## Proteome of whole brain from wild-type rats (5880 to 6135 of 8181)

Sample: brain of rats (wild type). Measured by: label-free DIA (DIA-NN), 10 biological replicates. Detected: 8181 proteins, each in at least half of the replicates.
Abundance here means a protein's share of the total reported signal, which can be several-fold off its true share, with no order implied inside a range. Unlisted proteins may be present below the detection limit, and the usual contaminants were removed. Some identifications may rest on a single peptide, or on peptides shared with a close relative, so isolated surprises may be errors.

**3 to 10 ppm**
• A0A0G2JXG5
• AABR07037995.1 Phosphorylase b kinase regulatory subunit
• Abca5 Cholesterol transporter ABCA5
• Abcc8 ATP-binding cassette sub-family C member 8
• Ak6 Adenylate kinase isoenzyme 6
• Akap6 A-kinase anchor protein 6
• Aldh16a1 Aldehyde dehydrogenase family 16 member A1
• Alg5
• Amot Angiomotin
• Anapc5 Anaphase-promoting complex subunit 5
• Ank3
• Ankh Mineralization regulator ANKH
• Ankib1 Ankyrin repeat and IBR domain-containing protein 1
• Ano3 Anoctamin
• Arap2 Arf-GAP with Rho-GAP domain, ANK repeat and PH domain-containing protein 2
• Arid1b AT-rich interaction domain 1B
• Armc9 LisH domain-containing protein ARMC9
• Arpp21 cAMP regulated phosphoprotein 21
• Atf2 Cyclic AMP-dependent transcription factor ATF-2
• Atg5 Autophagy protein 5
• Bbs7 Bardet-Biedl syndrome 7 protein homolog
• Bcar3 Breast cancer anti-estrogen resistance protein 3 homolog
• Bin2 Bridging integrator 2
• Bltp2 Ribosomal protein S6 kinase related
• Bmp2k BMP-2 inducible kinase
• Borcs8 BLOC-1 related complex subunit 8
• Brd3 Bromodomain containing 3
• Bspry B box and SPRY domain-containing protein
• Calcrl Calcitonin gene-related peptide type 1 receptor
• Cbll1 E3 ubiquitin-protein ligase Hakai
• Ccdc115 Vacuolar ATPase assembly protein VMA22
• Ccdc167 Coiled-coil domain-containing protein 167
• Ccnk Cyclin-K
• Cd55
• Cdc27 Cell division cycle protein 27 homolog
• Cdc73 Parafibromin
• Cdkn2aip CDKN2A-interacting protein
• Chtopl1 Chromatin target of PRMT1-like 1
• Cmtr1 Cap-specific mRNA (nucleoside-2'-O-)-methyltransferase 1
• Cog4 Conserved oligomeric Golgi complex subunit 4
• Colgalt1
• Commd6 COMM domain-containing protein 6
• Cox20
• Cpsf1 Cleavage and polyadenylation specificity factor subunit 1
• Cpsf2 Cleavage and polyadenylation specificity factor subunit 2
• Crebbp Histone lysine acetyltransferase CREBBP
• Crhbp Corticotropin-releasing factor-binding protein
• Cstf1 Cleavage stimulation factor subunit 1
• Cstpp1 Centriolar satellite-associated tubulin polyglutamylase complex regulator 1
• Cwc27 Spliceosome-associated protein CWC27 homolog
• Cxhxorf38 RGD1565685 protein
• Cys1 Cystin 1
• D3ZJU3
• D3ZKI0
• Dact3 Dishevelled-binding antagonist of beta-catenin 3
• Dchs1 Protocadherin-16
• Dda1 DET1- and DDB1-associated protein 1
• Dhrsx Polyprenol dehydrogenase
• Dipk1b Divergent protein kinase domain 1B
• Dnajc24 DnaJ homolog subfamily C member 24
• Dnajc9 DnaJ homolog subfamily C member 9
• Dnmt1 DNA (cytosine-5)-methyltransferase 1
• Ece1 Endothelin-converting enzyme 1
• Edem3 alpha-1,2-Mannosidase
• Eepd1 Endonuclease/exonuclease/phosphatase family domain-containing protein 1
• Efnb3 Ephrin-B3
• Eif2s3y Eukaryotic translation initiation factor 2 subunit 3, Y-linked
• Elovl4 Elongation of very long chain fatty acids protein 4
• Eml3 Echinoderm microtubule-associated protein-like 3
• Engase mannosyl-glycoprotein endo-beta-N-acetylglucosaminidase
• Entpd5 Ectonucleoside triphosphate diphosphohydrolase 5
• Ercc2 DNA 5'-3' helicase
• Extl3
• F1MAS3
• Fam20b FAM20B, glycosaminoglycan xylosylkinase
• Fam32a Protein FAM32A
• Fam50b Family with sequence similarity 50, member B
• Fbxo10 F-box only protein 10
• Fchsd2 F-BAR and double SH3 domains protein 2
• Fem1a Protein fem-1 homolog A
• Fem1b Protein fem-1 homolog B
• Fer Tyrosine-protein kinase Fer
• Fga Fibrinogen alpha chain
• Fgd4 FYVE, RhoGEF and PH domain-containing protein 4
• Fhod3 Formin homology 2 domain containing 3
• Fnbp4 Formin binding protein 4
• Fyco1 FYVE and coiled-coil domain-containing protein 1
• Galnt16 Polypeptide N-acetylgalactosaminyltransferase
• Glcci1 RCG28190, isoform CRA_a
• Glra2 Glycine receptor subunit alpha-2
• Gna14 Guanine nucleotide-binding protein subunit alpha
• Gpat3 Glycerol-3-phosphate acyltransferase 3
• Gpr107 Protein GPR107
• Grb14 Growth factor receptor-bound protein 14
• Grk5 G protein-coupled receptor kinase 5
• Grn Progranulin
• Gtf3c5 General transcription factor 3C polypeptide 5
• Gypc Glycophorin-C
• Heph Hephaestin
• Ift25 Intraflagellar transport protein 25 homolog
• Igfbp6 Insulin-like growth factor-binding protein 6
• Isoc2 Isochorismatase domain-containing protein 2
• Itga1 Integrin alpha-1
• Itih4 Inter-alpha-trypsin inhibitor heavy chain 4
• Iws1 Protein IWS1 homolog
• Kif13b Kinesin family member 13B
• Kifc2 Kinesin-like protein
• Las1l LAS1-like, ribosome biogenesis factor
• Lgals5 Galectin-5
• LOC100910067
• Lrfn2 Leucine-rich repeat and fibronectin type-III domain-containing protein 2
• Lrrc1 Leucine-rich repeat-containing protein 1
• Lrrc20 Leucine rich repeat containing 20
• Lrrc4c Leucine rich repeat containing 4C
• Lurap1 Leucine rich adaptor protein 1
• Maged1 Melanoma-associated antigen D1
• Mapk14 Mitogen-activated protein kinase 14
• Mcf2l Guanine nucleotide exchange factor DBS
• Med24 Mediator of RNA polymerase II transcription subunit 24
• Mettl14 N(6)-adenosine-methyltransferase non-catalytic subunit METTL14
• Mettl9 Methyltransferase 9, His-X-His N1(pi)-histidine
• Mib2 E3 ubiquitin-protein ligase MIB2
• Minar2 Membrane integral NOTCH2 associated receptor 2
• Mnat1
• Mospd1 Motile sperm domain-containing protein 1
• Mroh1 Maestro heat-like repeat family member 1
• Mrps11 Mitochondrial ribosomal protein S11
• Mrps18a Mitochondrial ribosomal protein S18A
• Mrps18b Small ribosomal subunit protein mS40
• Msh2 DNA mismatch repair protein Msh2
• Mtrf1 Mitochondrial translation release factor 1
• Myrip Rab effector MyRIP
• Ndfip2 Nedd4 family interacting protein 2
• Nek9 non-specific serine/threonine protein kinase
• Nf2 Merlin
• Nfic Nuclear factor 1
• Nhlrc3 NHL repeat containing 3
• Nsun4 5-cytosine rRNA methyltransferase NSUN4
• Nup214
• Otub2 ubiquitinyl hydrolase 1
• P16391 RT1 class I histocompatibility antigen, AA alpha chain
• Papola Poly(A) polymerase
• Patl1 Protein PAT1 homolog 1
• Paxbp1 PAX3 and PAX7 binding protein 1
• Pbrm1 Polybromo 1
• Pdcd7 Programmed cell death 7
• Pdzd4 PDZ domain containing 4
• Pelp1 Proline-, glutamic acid- and leucine-rich protein 1
• Pex1 Peroxisomal ATPase PEX1
• Pgghg Protein-glucosylgalactosylhydroxylysine glucosidase
• Phkg2 Phosphorylase b kinase gamma catalytic chain, liver/testis isoform
• Pid1
• Pkn2 Serine/threonine-protein kinase N2
• Plcd1 1-phosphatidylinositol 4,5-bisphosphate phosphodiesterase delta-1
• Pm20d2 Xaa-Arg dipeptidase
• Pnpla2 Patatin-like phospholipase domain-containing protein 2
• Ppil4 Peptidyl-prolyl cis-trans isomerase
• Ppm1k Protein phosphatase Mn(2+)-dependent 1K
• Ppp4r3a Protein phosphatase 4, regulatory subunit 3A
• Prkd1 Serine/threonine-protein kinase D1
• Prmt3 Protein arginine N-methyltransferase 3
• Prmt9 Protein arginine N-methyltransferase 9
• Ptpn3 Tyrosine-protein phosphatase non-receptor type
• Ptpn4 Tyrosine-protein phosphatase non-receptor type
• Pwp1 PWP1 homolog, endonuclein
• Q63003 5E5 antigen
• Rab26 Ras-related protein Rab-26
• Rars2 Probable arginine--tRNA ligase, mitochondrial
• Rbm6 RNA binding motif protein 6
• Rc3h2 RING-type E3 ubiquitin transferase
• Rchy1
• Reep6 Receptor expression-enhancing protein 6
• Retreg1 Reticulophagy regulator 1
• Rgs20 Regulator of G-protein signaling 20
• Rig1 RNA helicase
• Rnf157 E3 ubiquitin ligase Rnf157
• Rnf181 E3 ubiquitin-protein ligase RNF181
• Rnf220 E3 ubiquitin-protein ligase RNF220
• Rpa2 Replication protein A 32 kDa subunit
• Rpa3
• Samd4b Sterile alpha motif domain containing 4B
• Sanbr SANT and BTB domain regulator of class switch recombination
• Saraf Store-operated calcium entry-associated regulatory factor
• Scgn Secretagogin
• Sema6d Semaphorin 6D
• Serpinb1b Leukocyte elastase inhibitor
• Sgpp1 Sphingosine-1-phosphate phosphatase 1
• Sh3bp5l
• Sh3pxd2b SH3 and PX domains 2B
• Sike1 Suppressor of IKBKE 1
• Sin3b
• Slc16a7 Monocarboxylate transporter 2
• Slc25a15 Mitochondrial ornithine transporter 1
• Slc25a33 Solute carrier family 25 member 33
• Slc25a36 Solute carrier family 25 member 36
• Slc7a2 Cationic amino acid transporter 2
• Slit2 Slit homolog 2 protein
• Smc5 Structural maintenance of chromosomes protein 5
• Smtn Smoothelin
• Snn Stannin
• Snx14 Sorting nexin-14
• Sod3 Extracellular superoxide dismutase [Cu-Zn]
• Sorcs1 Sortilin-related VPS10 domain containing receptor 1
• Sox10 Transcription factor SOX-10
• Stard3
• Stmn4 Stathmin-4
• Stn1 CST complex subunit STN1
• Strip2 Striatin interacting protein 2
• Surf4 Surfeit locus protein 1
• Tab3 TGF-beta activated kinase 1 (MAP3K7) binding protein 3
• Taf9/Taf9b Transcription initiation factor TFIID subunit 9
• Taok3 Serine/threonine-protein kinase TAO3
• Tbc1d12 TBC1 domain family member 12
• Tbc1d22b TBC1 domain family, member 22B
• Tcirg1 V-type proton ATPase subunit a
• Terf2 Telomeric repeat-binding factor
• Tgfb1i1 Transforming growth factor beta-1-induced transcript 1 protein
• Thumpd3
• Tmem167a Protein kish
• Tmem169
• Tmem177 Transmembrane protein 177
• Tmem266 Transmembrane protein 266
• Tns2 Tensin 2
• Tpgs1 Tubulin polyglutamylase complex subunit 1
• Tpo Thyroid peroxidase
• Traf7 E3 ubiquitin-protein ligase TRAF7
• Trim16
• Trim27 RING-type E3 ubiquitin transferase
• Trim36 Tripartite motif-containing 36
• Trim5 Tripartite motif-containing 5
• Tsen34 tRNA-splicing endonuclease subunit Sen34
• Ttc38 Tetratricopeptide repeat protein 38
• Ttc8 Tetratricopeptide repeat protein 8
• Txnl4b Thioredoxin-like protein
• Ulk2 non-specific serine/threonine protein kinase
• Ulk3 Serine/threonine-protein kinase ULK3
• Unc119b Malectin
• Usp28 Ubiquitin carboxyl-terminal hydrolase 28
• Usp35 ubiquitinyl hydrolase 1
• Usp6nl USP6 N-terminal-like protein
• Vstm2b V-set and transmembrane domain-containing protein 2B
• Wac WW domain containing adaptor with coiled-coil
• Wwox WW domain-containing oxidoreductase
• Xab2 Pre-mRNA-splicing factor SYF1
• Xrcc1 DNA repair protein XRCC1
• Xxylt1 Xyloside xylosyltransferase 1
• Yod1 Ubiquitin thioesterase OTU1
• Yrdc Threonylcarbamoyl-AMP synthase
• Ythdc1 YTH domain-containing protein 1
• Zbed5 Zinc finger BED-type containing 5
• Zfp346 Zinc finger protein 346
• Zfp385a Zinc finger protein 385A
• Zfp385b Zinc finger protein 385B
• Zfyve16 Zinc finger FYVE domain-containing protein 16
• Zfyve28 Lateral signaling target protein 2 homolog
• Zmym3 Zinc finger MYM-type containing 3